# Sphingomyelin phosphodiesterase 3 (SMPD3) in Homo sapiens

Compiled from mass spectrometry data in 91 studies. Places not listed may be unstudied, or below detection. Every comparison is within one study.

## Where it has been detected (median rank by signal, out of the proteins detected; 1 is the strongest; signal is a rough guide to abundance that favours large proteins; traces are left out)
- perirhinal cortex: #69 of 4900 (1 study)
- entorhinal cortex: #88 of 4800 (1 study)
- decidua: #530 of 1900 (1 study)
- organotypic epidermis: #1100 of 6700 (1 study)
- jejunal enterocytes: #1200 of 6200 (1 study)
- hippocampal graft (Homo sapiens with Mus musculus): #1500 of 7600 (1 study)
- iPSC-derived neural cells: #1700 of 8300 (1 study)
- jejunal mucosa: #1500 of 6400 (1 study)
- induced neurons: #1600 of 5900 (3 studies, 1300 to 3100)
- chorionic villi: #800 of 1500 (1 study)
- testis: #960 of 2000 (1 study)
- substantia nigra: #1900 of 5000 (2 studies, 890 to 2900)
- iPSC-derived retinal pigment epithelium: #2300 of 7600 (1 study)
- hippocampus: #1800 of 4200 (3 studies, 170 to 2000)
- cortical organoids: #2200 of 6100 (1 study)
- iPSC-derived dopaminergic neurons: #2700 of 8800 (1 study)
- intestinal organoid monolayers (Homo sapiens with microbial community): #2300 of 6300 (1 study)
- prefrontal cortex: #2700 of 8500 (1 study)
- colon goblet cells: #2500 of 6800 (1 study)
- stratum corneum: #1900 of 3500 (1 study)
- intestine: #1700 of 2600 (1 study)
- iPSC-derived neuronal cells: #3100 of 7600 (1 study)
- medulloblastoma tumor: #3300 of 8300 (1 study)
- cerebral cortex: #2900 of 6200 (2 studies)
- temporal cortex: #2600 of 4800 (2 studies, 2500 to 2700)
- nasal epithelium ALI culture (Homo sapiens with Severe acute respiratory syndrome coronavirus 2): #2500 of 4300 (1 study)
- metastatic pancreatic ductal adenocarcinoma tumor: #3300 of 7000 (1 study)
- nasal epithelium ALI culture: #2600 of 4300 (1 study)
- cerebellum: #2400 of 3700 (1 study)
- Capan-2 cells: #2800 of 4900 (1 study)
- TT cells: #3600 of 8100 (1 study)
- pluripotent stem cell-derived neurons: #2600 of 4100 (1 study)
- colon: #2700 of 4400 (2 studies, 2500 to 2900)
- medulloblastoma: #3600 of 7700 (2 studies, 3200 to 4000)
- sperm: #3000 of 5000 (1 study)
- iPSC-derived midbrain dopaminergic neurons: #3500 of 6800 (2 studies, 3300 to 3600)
- MAST109 cells: #4000 of 8700 (1 study)
- colon mucosa: #2800 of 4200 (1 study)
- dentate gyrus: #3000 of 4900 (1 study)
- iPSC-derived neurons: #3600 of 6900 (3 studies, 2700 to 4100)
- colorectal adenoma: #3500 of 6300 (2 studies, 3300 to 3600)
- retinal pigment epithelium: #3700 of 7100 (1 study)
- transplanted colon organoids: #3000 of 4700 (1 study)
- pancreas: #3600 of 6300 (2 studies, 2800 to 4300)
- prostate cancer organoids: #3800 of 7100 (1 study)
- KCNR cells: #4400 of 8700 (1 study)
- skin organoid epidermis: #4000 of 7100 (1 study)
- colon organoids: #4100 of 7400 (1 study)
- cerebral organoids: #4300 of 7700 (2 studies, 3800 to 4800)
- RC-K8 cells: #4400 of 7800 (1 study)
- choroid plexus organoids: #4000 of 6300 (1 study)
- iPSC-derived cortical neurons: #3700 of 5500 (2 studies, 3200 to 4300)
- pancreatic neuroendocrine neoplasm: #4300 of 7000 (1 study)
- colorectal cancer organoids: #4100 of 6200 (1 study)
- esophagus: #4100 of 6000 (1 study)
- HUVEC: #4300 of 6500 (1 study)
- midbrain organoids: #4400 of 6300 (1 study)
- colorectal tumor: #5600 of 10000 (1 study)
- pancreatic islets: #4600 of 6900 (1 study)
- SH-SY5Y cells: #5400 of 9000 (2 studies, 4600 to 6200)
- white matter: #4700 of 6900 (1 study)
- mammary xenograft tumor (Homo sapiens with Mus musculus): #5200 of 8300 (1 study)
- Mast97 cells: #5400 of 8700 (1 study)

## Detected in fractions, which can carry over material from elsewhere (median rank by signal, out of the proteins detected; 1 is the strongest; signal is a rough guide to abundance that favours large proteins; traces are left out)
- neuroblastoma xenograft, plasma membrane: #830 of 4300 (1 study)
- iPSC-derived motor neurons, synaptosomes: #950 of 3300 (1 study)

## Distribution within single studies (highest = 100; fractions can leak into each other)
- SUM185PE cells 100, MDA-MB-231 cells 29, MDA-MB-468 cells 29, HCC1937 cells 29, down to MDA-MB-453 cells 24
- DND-41 cells 100, ALL-SIL cells 97, Kasumi-10 cells 85, KARPAS-45 cells 78, down to NALM-16 cells 8
- TT cells 100, COR-L24 cells 12

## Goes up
- human cerebral organoids derived from stem cells | day 43 vs day 0 of differentiation | 1.8x (n=4)
- human cerebral organoids derived from stem cells | day 70 vs day 0 of differentiation | 2.3x (n=4)
- human cerebral organoids derived from stem cells | day 120 vs day 0 of differentiation | 2.1x (n=4)
- differentiated epithelial cells of human colon organoids grown in vitro vs stem cells of human colon organoids grown in vitro | differentiated cells vs stem cells | 5x (n=3)
- goblet cells of human colon organoids grown in vitro vs stem cells of human colon organoids grown in vitro | goblet cells vs stem cells | 2.3x (n=3)
- 10-week cortical organoids differentiated from human induced pluripotent stem cells vs human induced pluripotent stem cells (UCLiOO017-A-1 line) | cortical organoids (IDMA medium) vs undifferentiated iPSCs | quantified only in IDMA organoid (n=3)
- 10-week cortical organoids differentiated from human induced pluripotent stem cells vs human induced pluripotent stem cells (UCLiOO017-A-1 line) | cortical organoids (BrainPhys medium) vs undifferentiated iPSCs | quantified only in BrainPhys organoid (n=3)
- human neural stem cells differentiated in culture for 14 days vs human neural stem cells in culture | 14 days of differentiation (PBS) vs undifferentiated | quantified only in PBS (n=3)
- microdissected parenchymal regions of pancreas from pancreatic ductal adenocarcinoma patients | neoplastic parenchyma vs histologically healthy acinar parenchyma | 6.8x (n=9)
- H9 human embryonic stem cells differentiating into induced neurons by NGN2 induction | day 2 vs day 0 of neuronal differentiation | 1.5x (n=2)
- H9 human embryonic stem cells differentiating into induced neurons by NGN2 induction | day 4 vs day 0 of neuronal differentiation | 3x (n=2)
- H9 human embryonic stem cells differentiating into induced neurons by NGN2 induction | day 6 vs day 0 of neuronal differentiation | 12x (n=2)
- H9 human embryonic stem cells differentiating into induced neurons by NGN2 induction | day 8 vs day 0 of neuronal differentiation | 30x (n=2); this study has 2 more such comparisons
- human iPSC-derived NGN2-induced glial-free excitatory neurons (igNeurons) differentiated from iPSCs | 9 days of differentiation vs undifferentiated iPSCs | quantified only in Day 9 (n=3)
- human iPSC-derived NGN2-induced glial-free excitatory neurons (igNeurons) differentiated from iPSCs | day 15 vs day 9 of differentiation | 1.9x (n=3)
- human iPSC-derived NGN2-induced glial-free excitatory neurons (igNeurons) differentiated from iPSCs | day 40 neurons vs undifferentiated iPSCs | quantified only in Day 40 (n=3)
- human iPSC-derived cells carrying doxycycline-inducible NGN2, cultured feeder-free | day 7 of neuronal induction vs undifferentiated iPSCs | quantified only in Day 7 neurons (n=3)
- human iPSC-derived cells carrying doxycycline-inducible NGN2, cultured feeder-free | day 14 of neuronal induction vs undifferentiated iPSCs | quantified only in Day 14 neurons (n=3)
- human KOLF2.1J iPSCs differentiated into neurons in culture | day 7 of neuronal differentiation vs undifferentiated iPSCs | quantified only in day 7 (n=5)
- human KOLF2.1J iPSCs differentiated into neurons in culture | day 10 of neuronal differentiation vs undifferentiated iPSCs | quantified only in day 10 (n=5)
- human KOLF2.1J iPSCs differentiated into neurons in culture | day 14 of neuronal differentiation vs undifferentiated iPSCs | quantified only in day 14 (n=5)
- human KOLF2.1J iPSCs differentiated into neurons in culture | day 21 of neuronal differentiation vs undifferentiated iPSCs | quantified only in day 21 (n=5)
- human NGN3-inducible iPSC-derived neurons (NGN3m line) differentiated in culture | day 5 vs day 0 of doxycycline-induced NGN3 differentiation | quantified only in Day 5 (n=3)
- human NGN3-inducible iPSC-derived neurons (NGN3m line) differentiated in culture | day 5 vs day 3 of doxycycline-induced NGN3 differentiation | quantified only in Day 5 (n=3)
- human jejunal enteroids derived from adult stem cells | basal-out suspension culture vs Matrigel culture, both in differentiation medium for 6 days | 23x (n=4)
- human jejunal enteroids derived from adult stem cells | apical-out suspension culture vs Matrigel culture, both in differentiation medium for 6 days | 66x (n=4)
- human LUHMES cells differentiated towards neurons in culture | day 15 of differentiation vs day 0, wild type | quantified only in WT day 15 (n=3)
- human NB1 neuroblastoma cells | ALKAL2 (24 h) vs untreated | 1.5x (n=2)
- skin tape strips from adults with moderate-to-severe atopic dermatitis, abrocitinib arm | abrocitinib 4 weeks vs before treatment, lesional skin | 1.9x (n=11)
- human SW1222 colorectal cancer cells | hypoxia vs normoxia, both at pH 7.4 | 2x (n=3)
- human SW1222 colorectal cancer cells | hypoxia vs normoxia, both at pH 6.4 | 2.7x (n=3)
- intact dorsal forebrain-enriched telencephalic organoids grown from human H9 embryonic stem cells | day 90 vs day 60 | 1.3x (n=3)

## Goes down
- extracellular vesicles isolated from the interstitium of human colon tissue | colon tumour vs non-tumour mucosa | 2.5x (n=10)
- colon tissue from colorectal cancer patients | colorectal cancer tumor vs adjacent normal tissue | 1.7x (n=45)
- human H9 embryonic stem cell-derived induced neurons at day 20 of differentiation | penta ER-phagy receptor knockout vs wild type | 1.3x (n=4)
- intestinal biopsies (ileum or colon) from newly diagnosed, treatment-naive patients and healthy controls | Crohn's disease vs healthy control | 3x (n=67)
- early-stage non-small cell lung cancer tumours | large cell carcinoma vs adenocarcinoma | 1.3x (n=22)
- human induced pluripotent stem cell-derived retinal pigment epithelium monolayers | 48 h after enzymatic dissociation vs undissociated monolayer | 1.4x (n=3)

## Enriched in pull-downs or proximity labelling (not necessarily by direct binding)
- streptavidin pull-downs of biotinylated proteins from human HEK293T cells expressing miniTurbo constructs | SMPD3 C-terminal miniTurbo pull-down vs NLS-miniTurbo alone | quantified only in SMPD3 C-term (n=2)

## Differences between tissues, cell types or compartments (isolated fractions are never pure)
- extracellular vesicles isolated by density gradient from postmortem brain tissue of individuals with Alzheimer's disease | density fraction 8 vs fraction 1 | 1.8x lower (n=5)

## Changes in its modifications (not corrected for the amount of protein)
- S209 phosphorylation (Q9NY59): human SW837 colorectal cancer cells | MRTX1257 (24 h) vs DMSO | 1.6x higher (n=4)
- S209 phosphorylation (Q9NY59): human SW837 colorectal cancer cells | MRTX1257 (72 h) vs DMSO | 2.7x higher (n=4)
- S289 phosphorylation (Q9NY59): human SW837 colorectal cancer cells | MRTX1257 (72 h) vs DMSO | 3.4x higher (n=4)
- S289 phosphorylation (Q9NY59): orthotopic xenograft tumours of human HPAF-II pancreatic cancer cells in NSG mice | ETC-159 (56 h) vs vehicle | 4.8x higher (n=5)
- S291 phosphorylation (Q9NY59): human SW837 colorectal cancer cells | MRTX1257 (72 h) vs DMSO | 2.9x higher (n=4)
- S291 phosphorylation (Q9NY59): orthotopic xenograft tumours of human HPAF-II pancreatic cancer cells in NSG mice | ETC-159 (56 h) vs vehicle | 3.1x higher (n=5)
- S294 phosphorylation (Q9NY59): human OVCAR5 ovarian cancer cells | cisplatin for 24 h vs untreated, V5 control cells | quantified only in V5 cisplatin 24h (n=4)
- S294 phosphorylation (Q9NY59): orthotopic xenograft tumours of human HPAF-II pancreatic cancer cells in NSG mice | ETC-159 (56 h) vs vehicle | 3.1x higher (n=5)
- Y212 phosphorylation (Q9NY59): human SW837 colorectal cancer cells | MRTX1257 (72 h) vs DMSO | 2.8x higher (n=4)